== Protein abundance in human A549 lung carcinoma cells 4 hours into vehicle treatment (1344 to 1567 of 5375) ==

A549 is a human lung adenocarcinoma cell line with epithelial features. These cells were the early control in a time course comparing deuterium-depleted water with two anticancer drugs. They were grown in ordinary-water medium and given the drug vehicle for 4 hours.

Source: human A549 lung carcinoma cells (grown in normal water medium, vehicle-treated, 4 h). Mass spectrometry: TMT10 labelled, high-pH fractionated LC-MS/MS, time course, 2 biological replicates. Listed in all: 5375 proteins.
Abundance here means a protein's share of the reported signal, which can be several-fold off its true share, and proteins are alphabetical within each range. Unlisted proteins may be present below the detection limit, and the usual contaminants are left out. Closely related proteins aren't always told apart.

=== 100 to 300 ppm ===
gene	protein
ABCD3	ATP-binding cassette sub-family D member 3
ACADM	Medium-chain specific acyl-CoA dehydrogenase, mitochondrial
ACOT7	Cytosolic acyl coenzyme A thioester hydrolase
ACTA1/ACTC1/ACTA2/…	Actin, alpha skeletal muscle
ACTR2	Actin-related protein 2
ADAM10	Disintegrin and metalloproteinase domain-containing protein 10
AGK	Acylglycerol kinase, mitochondrial
AHCTF1	Protein ELYS
AK1	Adenylate kinase isoenzyme 1
AKAP1	A-kinase anchor protein 1, mitochondrial
AKT2	RAC-beta serine/threonine-protein kinase
ANAPC7	Anaphase-promoting complex subunit 7
AP1B1	AP-1 complex subunit beta-1
APRT	Adenine phosphoribosyltransferase
ARFGEF1	Brefeldin A-inhibited guanine nucleotide-exchange protein 1
ARPC3	Actin-related protein 2/3 complex subunit 3
ARPC5L	Actin-related protein 2/3 complex subunit 5-like protein
ASAH1	Acid ceramidase
ATP13A1	Endoplasmic reticulum transmembrane helix translocase
ATP6V1E1	V-type proton ATPase subunit E 1
ATXN2	Ataxin-2
BANF1	Barrier-to-autointegration factor
BAX	Apoptosis regulator BAX
BMS1	Ribosome biogenesis protein BMS1 homolog
BRIX1	Ribosome biogenesis protein BRX1 homolog
CAB39	Calcium-binding protein 39
CALM2	EF-hand calcium-binding domain-containing protein 11
CCDC43	Coiled-coil domain-containing protein 43
CCDC86	Coiled-coil domain-containing protein 86
CCNB1	G2/mitotic-specific cyclin-B1
CCNH	Cyclin-H
CD46	Membrane cofactor protein
CD63	CD63 antigen
CDC42	Cell division control protein 42 homolog
CDK11B	Cyclin-dependent kinase 11B
CELF1	CUGBP Elav-like family member 1
CHERP	Calcium homeostasis endoplasmic reticulum protein
CHMP4B	Charged multivesicular body protein 4b
COPS2	COP9 signalosome complex subunit 2
COPS5	COP9 signalosome complex subunit 5
COX4I1	Cytochrome c oxidase subunit 4 isoform 1, mitochondrial
COX6B1	Cytochrome c oxidase subunit 6B1
CPSF6	Cleavage and polyadenylation specificity factor subunit 6
CPT1A	Carnitine O-palmitoyltransferase 1, liver isoform
CSNK2A1/CSNK2A3	Casein kinase II subunit alpha
CSTF3	Cleavage stimulation factor subunit 3
DDX10	Probable ATP-dependent RNA helicase DDX10
DDX47	Probable ATP-dependent RNA helicase DDX47
DDX52	Probable ATP-dependent RNA helicase DDX52
DHX37	Probable ATP-dependent RNA helicase DHX37
DHX57	Putative ATP-dependent RNA helicase DHX57
DIABLO	Diablo IAP-binding mitochondrial protein
DIDO1	Death-inducer obliterator 1
DIS3	Exosome complex exonuclease RRP44
DNAJB11	DnaJ homolog subfamily B member 11
DNAJB12	DnaJ homolog subfamily B member 12
DNTTIP2	Deoxynucleotidyltransferase terminal-interacting protein 2
DST	Dystonin
DYNC1LI2	Cytoplasmic dynein 1 light intermediate chain 2
EFL1	Elongation factor-like GTPase 1
EGLN1	Egl nine homolog 1
EIF3K	Eukaryotic translation initiation factor 3 subunit K
EIF4E	Eukaryotic translation initiation factor 4E
ERLIN2	Erlin-2
FAU	Ubiquitin-like FUBI-ribosomal protein eS30 fusion protein
FDPS	Farnesyl pyrophosphate synthase
FKBP10	Peptidyl-prolyl cis-trans isomerase FKBP10
FMNL1	Formin-like protein 1
GCC2	GRIP and coiled-coil domain-containing protein 2
GDI1	Rab GDP dissociation inhibitor alpha
GGCT	Gamma-glutamylcyclotransferase
GHITM	Growth hormone-inducible transmembrane protein
GNB2	Guanine nucleotide-binding protein G(I)/G(S)/G(T) subunit beta-2
GNL3L	Guanine nucleotide-binding protein-like 3-like protein
GPD1L	Glycerol-3-phosphate dehydrogenase 1-like protein
GRIPAP1	GRIP1-associated protein 1
GRPEL1	GrpE protein homolog 1, mitochondrial
GTF3C5	General transcription factor 3C polypeptide 5
H2AZ2/H2AZ1	Histone H2A.V
HACD3	Very-long-chain (3R)-3-hydroxyacyl-CoA dehydratase 3
HIBCH	3-hydroxyisobutyryl-CoA hydrolase, mitochondrial
HLTF	Helicase-like transcription factor
HMOX1	Heme oxygenase 1
HOOK3	Protein Hook homolog 3
ITGA2	Integrin alpha-2
ITGA6	Integrin alpha-6
KHDRBS1	KH domain-containing, RNA-binding, signal transduction-associated protein 1
KIF3B	Kinesin-like protein KIF3B
KIF4A	Chromosome-associated kinesin KIF4A
KIFC1	Kinesin-like protein KIFC1
LAMP1	Lysosome-associated membrane glycoprotein 1
LNPEP	Leucyl-cystinyl aminopeptidase
LRBA	Lipopolysaccharide-responsive and beige-like anchor protein
LSG1	Large subunit GTPase 1 homolog
LTN1	E3 ubiquitin-protein ligase listerin
MAD2L1	Mitotic spindle assembly checkpoint protein MAD2A
MAGT1	Dolichyl-diphosphooligosaccharide--protein glycosyltransferase subunit MAGT1
MAPK1	Mitogen-activated protein kinase 1
MAT2B	Methionine adenosyltransferase 2 subunit beta
METAP2	Methionine aminopeptidase 2
MGME1	Mitochondrial genome maintenance exonuclease 1
MIPEP	Mitochondrial intermediate peptidase
MPST	3-mercaptopyruvate sulfurtransferase
MPZL1	Myelin protein zero-like protein 1
MRPL41	Large ribosomal subunit protein mL41
MRPS27	Small ribosomal subunit protein mS27
MTCL1	Microtubule cross-linking factor 1
MYH14	Myosin-14
MYO5A	Unconventional myosin-Va
NCBP1	Nuclear cap-binding protein subunit 1
NDUFS4	NADH dehydrogenase [ubiquinone] iron-sulfur protein 4, mitochondrial
NEDD4	E3 ubiquitin-protein ligase NEDD4
NEMF	Ribosome quality control complex subunit NEMF
NIT2	Omega-amidase NIT2
NKRF	NF-kappa-B-repressing factor
NMI	N-myc-interactor
NOB1	RNA-binding protein NOB1
NOP14	Nucleolar protein 14
NOP16	Nucleolar protein 16
NPC2	NPC intracellular cholesterol transporter 2
NR3C1	Glucocorticoid receptor
NT5C2	Cytosolic purine 5'-nucleotidase
NUP210	Nuclear pore membrane glycoprotein 210
NUP37	Nucleoporin Nup37
NUP62	Nuclear pore glycoprotein p62
NUP85	Nuclear pore complex protein Nup85
OGT	UDP-N-acetylglucosamine--peptide N-acetylglucosaminyltransferase 110 kDa subunit
P4HA2	Prolyl 4-hydroxylase subunit alpha-2
PACS1	Phosphofurin acidic cluster sorting protein 1
PAF1	RNA polymerase II-associated factor 1 homolog
PAPSS2	Bifunctional 3'-phosphoadenosine 5'-phosphosulfate synthase 2
PARD3	Partitioning defective 3 homolog
PARP4	Protein mono-ADP-ribosyltransferase PARP4
PBDC1	Protein PBDC1
PDCL3	Phosducin-like protein 3
PDLIM7	PDZ and LIM domain protein 7
PDXK	Pyridoxal kinase
PFDN1	Prefoldin subunit 1
PFDN2	Prefoldin subunit 2
PGRMC2	Membrane-associated progesterone receptor component 2
PHF6	PHD finger protein 6
PIR	Pirin
PITPNA	Phosphatidylinositol transfer protein alpha isoform
PMPCA	Mitochondrial-processing peptidase subunit alpha
PNP	Purine nucleoside phosphorylase
POLD3	DNA polymerase delta subunit 3
PPAT	Amidophosphoribosyltransferase
PPIL1	Peptidyl-prolyl cis-trans isomerase-like 1
PPM1B	Protein phosphatase 1B
PPP1CA	Serine/threonine-protein phosphatase PP1-alpha catalytic subunit
PPP1R10	Serine/threonine-protein phosphatase 1 regulatory subunit 10
PPP6C	Serine/threonine-protein phosphatase 6 catalytic subunit
PPWD1	Peptidylprolyl isomerase domain and WD repeat-containing protein 1
PRIM1	DNA primase small subunit
PSAP	Prosaposin
PSMB2	Proteasome subunit beta type-2
PSMB6	Proteasome subunit beta type-6
PSMD9	26S proteasome non-ATPase regulatory subunit 9
PTGR2	Prostaglandin reductase 2
PTPN11	Tyrosine-protein phosphatase non-receptor type 11
PTPN12	Tyrosine-protein phosphatase non-receptor type 12
PUS7	Pseudouridylate synthase 7 homolog
QSOX2	Sulfhydryl oxidase 2
RBM22	Pre-mRNA-splicing factor RBM22
RBM26	RNA-binding protein 26
RBMS2	RNA-binding motif, single-stranded-interacting protein 2
RELA	Transcription factor p65
RIC8A	Chaperone Ric-8A
RPL27	Large ribosomal subunit protein eL27
RPL30	Large ribosomal subunit protein eL30
RPL37A	Large ribosomal subunit protein eL43
RPS12	Small ribosomal subunit protein eS12
RRM2	Ribonucleoside-diphosphate reductase subunit M2
RRP1	Ribosomal RNA processing protein 1 homolog A
RTF1	RNA polymerase-associated protein RTF1 homolog
RTF2	Replication termination factor 2
SAAL1	Protein SAAL1
SAFB2	Scaffold attachment factor B2
SAR1A	Small COPII coat GTPase SAR1A
SCAMP3	Secretory carrier-associated membrane protein 3
SEC13	Protein SEC13 homolog
SEC23A	Protein transport protein Sec23A
SEC23B	Protein transport protein Sec23B
SEC24C	Protein transport protein Sec24C
SEPTIN11	Septin-11
SERPINE1	Plasminogen activator inhibitor 1
SHMT1	Serine hydroxymethyltransferase, cytosolic
SIPA1L3	Signal-induced proliferation-associated 1-like protein 3
SLIRP	SRA stem-loop-interacting RNA-binding protein, mitochondrial
SMARCE1	SWI/SNF-related matrix-associated actin-dependent regulator of chromatin subfamily E member 1
SNRPB/SNRPN	Small nuclear ribonucleoprotein-associated proteins B and B'
SPECC1	Cytospin-B
SPR	Sepiapterin reductase
SRSF7	Serine/arginine-rich splicing factor 7
STMN1	Stathmin
STOM	Stomatin
STX7	Syntaxin-7
SURF6	Surfeit locus protein 6
SUZ12	Polycomb protein SUZ12
SYNM	Synemin
TACC3	Transforming acidic coiled-coil-containing protein 3
TFG	Protein TFG
TGFBI	Transforming growth factor-beta-induced protein ig-h3
TK1	Thymidine kinase, cytosolic
TKFC	Triokinase/FMN cyclase
TMEM43	Transmembrane protein 43
TMX1	Thioredoxin-related transmembrane protein 1
TMX2	Thioredoxin-related transmembrane protein 2
TNFAIP2	Tumor necrosis factor alpha-induced protein 2
TPM4	Tropomyosin alpha-4 chain
TRA2B	Transformer-2 protein homolog beta
TRMT10C	tRNA methyltransferase 10 homolog C
TSFM	Elongation factor Ts, mitochondrial
TSN	Translin
TXNDC17	Thioredoxin domain-containing protein 17
U2AF1	Splicing factor U2AF 35 kDa subunit
UBAP2	Ubiquitin-associated protein 2
UBE2M	NEDD8-conjugating enzyme Ubc12
VAT1	Synaptic vesicle membrane protein VAT-1 homolog
WDR36	WD repeat-containing protein 36
YME1L1	ATP-dependent zinc metalloprotease YME1L1
YTHDF2	YTH domain-containing family protein 2
ZC3H14	Zinc finger CCCH domain-containing protein 14
ZW10	Centromere/kinetochore protein zw10 homolog